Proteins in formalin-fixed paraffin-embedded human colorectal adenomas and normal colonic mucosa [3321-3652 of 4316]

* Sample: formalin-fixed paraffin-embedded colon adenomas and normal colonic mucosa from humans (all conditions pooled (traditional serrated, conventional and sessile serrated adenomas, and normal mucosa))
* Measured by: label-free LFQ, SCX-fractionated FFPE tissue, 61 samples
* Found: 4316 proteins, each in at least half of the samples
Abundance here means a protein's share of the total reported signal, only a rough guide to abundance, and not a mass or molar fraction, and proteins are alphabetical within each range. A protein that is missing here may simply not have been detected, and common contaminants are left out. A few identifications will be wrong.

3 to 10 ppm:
* cDNA FLJ76690, highly similar to Homo sapiens neuronal protein isoform a mRNA (A8KA33)
* 4-aminobutyrate aminotransferase, mitochondrial (ABAT)
* ABC-type organic anion transporter ABCA8 (ABCA8)
* Long-chain-fatty-acid--CoA ligase 4 (ACSL4)
* Acylphosphatase-1 (ACYP1)
* 2-aminoethanethiol dioxygenase (ADO)
* ADP-dependent glucokinase (ADPGK)
* ATPase family gene 2 protein homolog A (AFG2A)
* Protein ELYS (AHCTF1)
* Axin interactor, dorsalization-associated protein (AIDA)
* RAC-alpha serine/threonine-protein kinase (AKT1)
* Mitochondrial 10-formyltetrahydrofolate dehydrogenase (ALDH1L2)
* Arachidonate 5-lipoxygenase-activating protein (ALOX5AP)
* Ankyrin 2 (ANK2)
* Anthrax toxin receptor 2 (ANTXR2)
* RNA helicase aquarius (AQR)
* Rho GTPase-activating protein 5 (ARHGAP5)
* Rho guanine nucleotide exchange factor 12 (ARHGEF12)
* Rho guanine nucleotide exchange factor 18 (ARHGEF18)
* E3 ubiquitin-protein ligase ARIH1 (ARIH1)
* ADP-ribosylation factor-like protein 2 (ARL2)
* ATPase family AAA domain-containing protein 2 (ATAD2)
* Copper transport protein ATOX1 (ATOX1)
* V-type proton ATPase subunit S1 (ATP6AP1)
* Phospholipid-transporting ATPase IA (ATP8A1)
* Ataxin-3 (ATXN3)
* cDNA, FLJ93576, highly similar to Homo sapiens arylsulfatase E (chondrodysplasia punctata 1) (ARSE), mRNA (B2R7S0)
* Ena/VASP-like protein (B4DW58)
* Beta-1,4-galactosyltransferase 1 (B4GALT1)
* LIM and SH3 domain protein 1 (B7ZB56)
* BAG family molecular chaperone regulator 5 (BAG5)
* Breast cancer anti-estrogen resistance protein 1 (BCAR1)
* Bcl-2-like protein 13 (BCL2L13)
* BLOC-1-related complex subunit 6 (BORCS6)
* Golgi-resident adenosine 3',5'-bisphosphate 3'-phosphatase (BPNT2)
* Bystin (BYSL)
* UPF0696 protein C11orf68 (C11orf68)
* Complement component C8 beta chain (C8B)
* Calcium-binding and coiled-coil domain-containing protein 2 (CALCOCO2)
* Calcium/calmodulin-dependent protein kinase type 1D (CAMK1D)
* Caspase recruitment domain-containing protein 19 (CARD19)
* Caspase-10 (CASP10)
* Caspase-8 (CASP8)
* Coiled-coil domain-containing protein 50 (CCDC50)
* Mitochondrial potassium channel (CCDC51)
* Protein Daple (CCDC88C)
* Cadherin-related family member 5 (CDHR5)
* Cyclin-dependent kinase 2 (CDK2)
* Cyclin-dependent kinase 5 (CDK5)
* Cyclin-dependent kinase 9 (CDK9)
* CCAAT/enhancer-binding protein zeta (CEBPZ)
* CUGBP Elav-like family member 2 (CELF2)
* Cilia- and flagella-associated protein 20 (CFAP20)
* Craniofacial development protein 1 (CFDP1)
* Charged multivesicular body protein 6 (CHMP6)
* Charged multivesicular body protein 7 (CHMP7)
* Chloride channel CLIC-like protein 1 (CLCC1)
* COMM domain-containing protein 10 (COMMD10)
* COMM domain-containing protein 2 (COMMD2)
* COMM domain-containing protein 3 (COMMD3)
* COMM domain-containing protein 8 (COMMD8)
* COP9 signalosome complex subunit 7b (COPS7B)
* Cytochrome c oxidase subunit 1 (COX1)
* Cytochrome c oxidase assembly protein COX20, mitochondrial (COX20)
* Cleavage and polyadenylation specificity factor subunit 2 (CPSF2)
* Cytokine receptor-like factor 3 (CRLF3)
* Cleavage stimulation factor subunit 1 (CSTF1)
* Cytochrome P450 4F12 (CYP4F12)
* D-2-hydroxyglutarate dehydrogenase, mitochondrial (D2HGDH)
* DDB1- and CUL4-associated factor 7 (DCAF7)
* Aromatic-L-amino-acid decarboxylase (DDC)
* ATP-dependent RNA helicase DDX39A (DDX39A)
* DENN domain-containing protein 2D (DENND2D)
* Dihydrofolate reductase (DHFR)
* ATP-dependent DNA/RNA helicase DHX36 (DHX36)
* Disks large-associated protein 4 (DLGAP4)
* Mitochondrial import inner membrane translocase subunit TIM14 (DNAJC19)
* DnaJ homolog subfamily C member 5 (DNAJC5)
* Dedicator of cytokinesis protein 1 (DOCK1)
* Dedicator of cytokinesis protein 5 (DOCK5)
* Dedicator of cytokinesis protein 8 (DOCK8)
* ER degradation-enhancing alpha-mannosidase-like protein 3 (EDEM3)
* Zinc phosphodiesterase ELAC protein 2 (ELAC2)
* Neutrophil elastase (ELANE)
* ETS-related transcription factor Elf-1 (ELF1)
* Elongator complex protein 3 (ELP3)
* Echinoderm microtubule-associated protein-like 3 (EML3)
* Bis(5'-adenosyl)-triphosphatase ENPP4 (ENPP4)
* Transcription and mRNA export factor ENY2 (ENY2)
* Band 4.1-like protein 4B (EPB41L4B)
* Exocyst complex component 5 (EXOC5)
* Exosome complex component RRP42 (EXOSC7)
* Exosome complex component RRP45 (EXOSC9)
* Fatty-acid amide hydrolase 1 (FAAH)
* Protein FAM136A (FAM136A)
* Protein FAM83B (FAM83B)
* FLYWCH family member 2 (FLYWCH2)
* Flavin-containing monooxygenase 5 (FMO5)
* Formin-binding protein 1 (FNBP1)
* Alpha-ketoglutarate-dependent dioxygenase FTO (FTO)
* Plasma alpha-L-fucosidase (FUCA2)
* Transcriptional repressor p66-beta (GATAD2B)
* Glutathione hydrolase 1 proenzyme (GGT1/GGT3P/GGT2P)
* ARF GTPase-activating protein GIT1 (GIT1)
* ARF GTPase-activating protein GIT2 (GIT2)
* Glycerol kinase (GK/GK3)
* Glutamine synthetase (GLUL)
* G-patch domain and KOW motifs-containing protein (GPKOW)
* Beta-adrenergic receptor kinase 1 (GRK2)
* General transcription factor IIF subunit 1 (GTF2F1)
* General transcription factor IIF subunit 2 (GTF2F2)
* Putative GTP-binding protein 6 (GTPBP6)
* Histone deacetylase 2 (HDAC2)
* Haloacid dehalogenase-like hydrolase domain-containing protein 2 (HDHD2)
* Adenosine 5'-monophosphoramidase HINT3 (HINT3)
* Leucine-rich alpha-2-glycoprotein (HMFT1766)
* Heat shock factor-binding protein 1 (HSBP1)
* Immunoglobulin kappa variable 1D-12 (IGKV1D-12)
* L-amino-acid oxidase (IL4I1)
* Protein IMPACT (IMPACT)
* Integrator complex subunit 3 (INTS3)
* Integrator complex subunit 4 (INTS4)
* Interferon-stimulated gene 20 kDa protein (ISG20)
* Integrin beta-5 (ITGB5)
* Protein ITPRID2 (ITPRID2)
* Intersectin-1 (ITSN1)
* Intersectin-2 (ITSN2)
* Protein IWS1 homolog (IWS1)
* Tyrosine-protein kinase JAK1 (JAK1)
* E3 ubiquitin-protein ligase KCMF1 (KCMF1)
* KIAA0415 gene product (KIAA0415)
* Kinesin-like protein KIF21A (KIF21A)
* Importin subunit alpha-1 (KPNA2)
* Importin subunit alpha-4 (KPNA3)
* Laminin subunit gamma-2 (LAMC2)
* LanC-like protein 2 (LANCL2)
* Probable D-lactate dehydrogenase, mitochondrial (LDHD)
* Phospholysine phosphohistidine inorganic pyrophosphate phosphatase (LHPP)
* Mitogen-activated protein kinase 9 (MAPK9)
* MAP kinase-activated protein kinase 3 (MAPKAPK3)
* MAP/microtubule affinity-regulating kinase 3 (MARK3)
* Myoglobin (MB)
* Mediator of RNA polymerase II transcription subunit 23 (MED23)
* Protein MEMO1 (MEMO1)
* Hepatocyte growth factor receptor (MET)
* N(6)-adenosine-methyltransferase catalytic subunit METTL3 (METTL3)
* Mitofusin-2 (MFN2)
* Alpha-1,3-mannosyl-glycoprotein 2-beta-N-acetylglucosaminyltransferase (MGAT1)
* MICOS complex subunit MIC13 (MICOS13)
* Calcium uptake protein 2, mitochondrial (MICU2)
* Macrophage migration inhibitory factor (MIF)
* 55 kDa erythrocyte membrane protein (MPP1)
* Myosin phosphatase Rho-interacting protein (MPRIP)
* Maestro heat-like repeat-containing protein family member 1 (MROH1)
* Large ribosomal subunit protein bL27m (MRPL27)
* Large ribosomal subunit protein bL28m (MRPL28)
* Small ribosomal subunit protein uS11m (MRPS11)
* Small ribosomal subunit protein mS25 (MRPS25)
* Macrophage-stimulating protein receptor (MST1R)
* Metastasis-associated protein MTA1 (MTA1)
* Poly(A) RNA polymerase, mitochondrial (MTPAP)
* Mucin-1 (MUC1)
* Myeloid differentiation primary response protein MyD88 (MYD88)
* N-alpha-acetyltransferase 25, NatB auxiliary subunit (NAA25)
* Neurobeachin-like protein 1 (NBEAL1)
* Nibrin (NBN)
* Nuclear cap-binding protein subunit 3 (NCBP3)
* Nuclear receptor corepressor 1 (NCOR1)
* NADH-ubiquinone oxidoreductase chain 5 (ND5)
* NADH dehydrogenase [ubiquinone] 1 alpha subcomplex assembly factor 3 (NDUFAF3)
* E3 ubiquitin-protein ligase NEDD4-like (NEDD4L)
* Sialidase-1 (NEU1)
* Nucleolar complex protein 2 homolog (NOC2L)
* Nucleolar protein 6 (NOL6)
* Nucleolar protein 9 (NOP9)
* Ribosyldihydronicotinamide dehydrogenase [quinone] (NQO2)
* GTPase NRas (NRAS)
* Non-structural maintenance of chromosomes element 3 homolog (NSMCE3)
* NudC domain-containing protein 1 (NUDCD1)
* NudC domain-containing protein 2 (NUDCD2)
* Nucleoporin NUP188 (NUP188)
* Nucleoporin p58/p45 (NUP58)
* Protein odr-4 homolog (ODR4)
* OGFR protein (OGFR)
* Olfactomedin-like protein 1 (OLFML1)
* Protein OS-9 (OS9)
* Oxysterol-binding protein-related protein 11 (OSBPL11)
* 3-oxoacyl-[acyl-carrier-protein] synthase, mitochondrial (OXSM)
* Prolyl 4-hydroxylase subunit alpha-1 (P4HA1)
* Protein PAT1 homolog 1 (PATL1)
* Pericentriolar material 1 protein (PCM1)
* ProSAAS (PCSK1N)
* Prefoldin subunit 4 (PFDN4)
* PH-interacting protein (PHIP)
* 5-phosphohydroxy-L-lysine phospho-lyase (PHYKPL)
* Phosphatidylinositol 4-kinase alpha (PI4KA)
* GPI-anchor transamidase (PIGK)
* GPI-anchor transamidase component PIGS (PIGS)
* Pyruvate kinase (PKM2)
* Pleckstrin homology domain-containing family A member 7 (PLEKHA7)
* RNA-binding protein PNO1 (PNO1)
* GDP-fucose protein O-fucosyltransferase 1 (POFUT1)
* Protein O-glucosyltransferase 3 (POGLUT3)
* Pogo transposable element with ZNF domain (POGZ)
* DNA polymerase delta catalytic subunit (POLD1)
* Polymerase delta-interacting protein 2 (POLDIP2)
* Serum paraoxonase/arylesterase 1 (PON1)
* Ribonucleases P/MRP protein subunit POP1 (POP1)
* Liprin-beta-2 (PPFIBP2)
* Peptidyl-prolyl cis-trans isomerase-like 4 (PPIL4)
* Protein phosphatase 1B (PPM1B)
* Serine/threonine-protein phosphatase 2A 65 kDa regulatory subunit A beta isoform (PPP2R1B)
* Peptidylprolyl isomerase domain and WD repeat-containing protein 1 (PPWD1)
* cGMP-dependent protein kinase 1 (PRKG1)
* Prostaglandin G/H synthase 1 (PTGS1)
* Protein-tyrosine kinase 2-beta (PTK2B)
* Receptor-type tyrosine-protein phosphatase kappa (PTPRK)
* Pseudouridine-5'-phosphatase (PUDP)
* Pumilio homolog 1 (PUM1)
* Ig-like domain-containing protein (Q8NEJ1)
* KH domain-containing RNA-binding protein QKI (QKI)
* Geranylgeranyl transferase type-2 subunit beta (RABGGTB)
* Probable arginine--tRNA ligase, mitochondrial (RARS2)
* RAS protein activator like-3 (RASAL3)
* RNA-binding protein 28 (RBM28)
* RNA-binding protein 42 (RBM42)
* REST corepressor 1 (RCOR1)
* RalBP1-associated Eps domain-containing protein 2 (REPS2)
* Replication factor C subunit 2 (RFC2)
* Replication factor C subunit 4 (RFC4)
* Raftlin (RFTN1)
* Rho-related GTP-binding protein RhoC (RHOC)
* Rhophilin-2 (RHPN2)
* E3 ubiquitin-protein ligase RNF114 (RNF114)
* RING finger protein 214 (RNF214)
* E3 ubiquitin-protein ligase BRE1B (RNF40)
* RNA polymerase II-associated protein 3 (RPAP3)
* Ribosome production factor 2 homolog (RPF2)
* Regulation of nuclear pre-mRNA domain-containing protein 1A (RPRD1A)
* Regulation of nuclear pre-mRNA domain-containing protein 2 (RPRD2)
* Small ribosomal subunit protein eS4, Y isoform 1 (RPS4Y1)
* Ribosomal protein S6 kinase alpha-4 (RPS6KA4)
* Ras-related GTP-binding protein A (RRAGA/RRAGB)
* Ras-related GTP-binding protein C (RRAGC/RRAGD)
* Ras-related protein R-Ras2 (RRAS2)
* Ribonucleoside-diphosphate reductase subunit M2 (RRM2)
* Replication termination factor 2 (RTF2)
* Sterile alpha motif domain-containing protein 9 (SAMD9)
* Splicing factor, arginine/serine-rich 19 (SCAF1)
* SR-related and CTD-associated factor 4 (SCAF4)
* Secretogranin-2 (SCG2)
* Serine dehydratase-like (SDSL)
* Translocation protein SEC62 (SEC62)
* Selenoprotein F (SELENOF)
* Serpin B8 (SERPINB8)
* Splicing factor 3B subunit 4 (SF3B4)
* Delta-sarcoglycan (SGCD)
* N-sulphoglucosamine sulphohydrolase (SGSH)
* SH3 domain-containing protein 19 (SH3D19)
* SH3 and PX domain-containing protein 2B (SH3PXD2B)
* NAD-dependent protein deacetylase sirtuin-3, mitochondrial (SIRT3)
* Long-chain fatty acid transport protein 3 (SLC27A3)
* SLC30A9
* Acetyl-coenzyme A transporter 1 (SLC33A1)
* Solute carrier family 35 member F6 (SLC35F6)
* Solute carrier family 38 member 10 (SLC38A10)
* Metal cation symporter ZIP14 (SLC39A14)
* Schlafen family member 5 (SLFN5)
* SAFB-like transcription modulator (SLTM)
* SWI/SNF complex subunit SMARCC1 (SMARCC1)
* Sphingomyelin phosphodiesterase 3 (SMPD3)
* Alpha-synuclein (SNCA)
* Spermatogenesis-associated protein 20 (SPATA20)
* Mitochondrial inner membrane m-AAA protease component paraplegin (SPG7)
* Signal transducing adapter molecule 2 (STAM2)
* Signal transducer and activator of transcription 2 (STAT2)
* Serine/threonine-protein kinase 38-like (STK38L)
* Striatin-4 (STRN4)
* E3 ubiquitin-protein ligase CHIP (STUB1)
* Sulfotransferase 1C2 (SULT1C2)
* Small ubiquitin-related modifier 1 (SUMO1)
* Surfeit locus protein 1 (SURF1)
* Surfeit locus protein 6 (SURF6)
* TBC1 domain family member 10B (TBC1D10B)
* TBC1 domain family member 2B (TBC1D2B)
* V-type proton ATPase 116 kDa subunit a 3 (TCIRG1)
* Threonine synthase-like 1 (THNSL1)
* Mitochondrial import inner membrane translocase subunit Tim8 B (TIMM8B)
* Mitochondrial import inner membrane translocase subunit Tim9 (TIMM9)
* Transmembrane protein 119 (TMEM119)
* Transmembrane protein 263 (TMEM263)
* Cell cycle control protein 50A (TMEM30A)
* Transmembrane protein 87A (TMEM87A)
* Protein disulfide-isomerase TMX3 (TMX3)
* Tumor necrosis factor alpha-induced protein 2 (TNFAIP2)
* Tumor necrosis factor alpha-induced protein 8 (TNFAIP8)
* Tensin-3 (TNS3)
* TOM1-like protein 1 (TOM1L1)
* Torsin-4A (TOR4A)
* Taperin (TPRN)
* Tumor necrosis factor receptor type 1-associated DEATH domain protein (TRADD)
* Trafficking protein particle complex subunit 4 (TRAPPC4)
* E3 ubiquitin-protein ligase TRIM23 (TRIM23)
* Pre-rRNA-processing protein TSR1 homolog (TSR1)
* Thioredoxin, mitochondrial (TXN2)
* Ubiquitin-like modifier-activating enzyme 5 (UBA5)
* Ubiquitin-conjugating enzyme E2 J1 (UBE2J1)
* Ubiquitin/ISG15-conjugating enzyme E2 L6 (UBE2L6)
* (E3-independent) E2 ubiquitin-conjugating enzyme (UBE2O)
* Ubiquitin-conjugating enzyme E2 Z (UBE2Z)
* UBX domain-containing protein 7 (UBXN7)
* Ubiquitin-conjugating enzyme E2 variant 3 (UEVLD)
* Protein unc-13 homolog B (UNC13B)
* Vesicle transport protein USE1 (USE1)
* Ubiquitin carboxyl-terminal hydrolase 8 (USP8)
* U3 small nucleolar RNA-associated protein 14 homolog A (UTP14A)
* Vacuolar protein sorting-associated protein 11 homolog (VPS11)
* Vacuolar protein sorting-associated protein 33A (VPS33A)
* Syndetin (VPS50)
* Serine/threonine-protein kinase VRK1 (VRK1)
* Putative WAS protein family homolog 3 (WASH3P/WASH2P/WASHC1)
* WW domain-binding protein 2 (WBP2)
* WDR13 (WDR13)
* WD repeat-containing protein 36 (WDR36)
* WD repeat-containing protein 82 (WDR82)
* ATPase WRNIP1 (WRNIP1)
* Exportin-4 (XPO4)
* Xylulose kinase (XYLB)
* Tyrosine-protein kinase Yes (YES1)
* Transcriptional repressor protein YY1 (YY1)
* Zinc finger CCCH domain-containing protein 11A (ZC3H11A)
* Zinc finger protein 512 (ZNF512)